BCL2L1 (Bcl-2-like protein 1), Sus scrofa

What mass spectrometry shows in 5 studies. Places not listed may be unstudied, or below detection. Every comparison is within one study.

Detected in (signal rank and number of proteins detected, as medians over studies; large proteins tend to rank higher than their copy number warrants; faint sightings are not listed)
- oocytes  no. 670 of 1700 (1 study)
- IPEC-J2 cells (Sus scrofa with Salmonella enterica)  no. 1100 of 2100 (1 study)
- pancreatic ductal organoids  no. 2300 of 8300 (1 study)
- IPEC-J2 cells  no. 1200 of 2000 (1 study)
- proximal colon  no. 2400 of 3500 (1 study)
- pancreas  no. 4400 of 6900 (1 study)